## Caenorhabditis elegans asb-1, ATP synthase F(0) complex subunit B1, mitochondrial [Q20053]

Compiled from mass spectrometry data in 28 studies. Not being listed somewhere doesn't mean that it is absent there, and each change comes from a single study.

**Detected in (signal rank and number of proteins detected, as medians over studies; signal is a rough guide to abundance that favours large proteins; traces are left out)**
- germline [#100 of 720 (1 study)]
- gonad [#190 of 2500 (1 study)]
- whole animal [#400 of 5000 (3 studies, 330 to 530)]
- whole organism [#420 of 4100 (6 studies, 290 to 600)]
- whole body [#540 of 5100 (6 studies, 240 to 790)]
- gravid adult [#550 of 3400 (1 study)]
- L4 larva [#640 of 3800 (2 studies, 470 to 800)]
- adult worm [#490 of 2100 (1 study)]
- young adult [#650 of 3000 (4 studies, 450 to 980)]
- larva [#940 of 3300 (1 study)]
- dauer larva [#1100 of 3100 (1 study)]
- intestine [#1200 of 2200 (1 study)]
- embryo [#1200 of 1900 (1 study)]

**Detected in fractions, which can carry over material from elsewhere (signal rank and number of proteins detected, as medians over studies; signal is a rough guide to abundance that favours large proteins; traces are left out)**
- whole animal, polysomes [#140 of 2900 (1 study)]
- L4 larva, mitochondria [#370 of 5900 (1 study)]
- whole-animal lysate, insoluble fraction [#470 of 2700 (1 study)]
- whole animal, insoluble fraction [#710 of 3900 (1 study)]

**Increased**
- adult day 10 vs adult day 5, in single whole adult Caenorhabditis elegans worms: 1.8-fold (n=10)

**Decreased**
- adult day 5 vs adult day 1, in single whole adult Caenorhabditis elegans worms: 2.7-fold (n=11)
- added Sip1 vs no added chaperone, in soluble fraction of lysate from non-synchronized hsp-17 deletion Caenorhabditis elegans heated at 37 °C: 1.8-fold (n=4)
- added Sip1 vs no added chaperone, in insoluble fraction of lysate from non-synchronized hsp-17 deletion Caenorhabditis elegans heated at 37 °C: 1.8-fold (n=4)

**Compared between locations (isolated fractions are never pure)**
- gonad vs intestine, single-worm tissue, in Caenorhabditis elegans: 14-fold higher (n=6)
- gonad vs intestine, tissue pooled from five worms, in Caenorhabditis elegans: 4.2-fold higher (n=4)
- gonad vs intestine, in Caenorhabditis elegans: 14-fold higher (n=3)